## TMA16 – Translation machinery associated 16 homolog in Chlorocebus sabaeus

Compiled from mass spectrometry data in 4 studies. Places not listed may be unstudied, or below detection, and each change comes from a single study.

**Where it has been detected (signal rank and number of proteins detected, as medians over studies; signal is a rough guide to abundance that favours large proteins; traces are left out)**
Vero E6 cells: no. 3100 of 5100 (2 studies, 2100 to 4000)
Vero E6 cells (Chlorocebus sabaeus with Severe acute respiratory syndrome coronavirus 2): no. 2900 of 4400 (3 studies, 2100 to 3800)
COS-7 cells: no. 4900 of 7900 (1 study)